# Chlorocebus sabaeus CYC1 – Cytochrome c1

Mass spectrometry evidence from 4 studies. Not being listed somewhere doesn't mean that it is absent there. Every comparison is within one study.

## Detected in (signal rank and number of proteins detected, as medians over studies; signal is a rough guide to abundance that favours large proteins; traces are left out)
COS-7 cells  #940 of 7900 (1 study)
Vero E6 cells (Chlorocebus sabaeus with Severe acute respiratory syndrome coronavirus 2)  #1300 of 4300 (3 studies, 620 to 1900)
Vero E6 cells  #2100 of 4000 (1 study)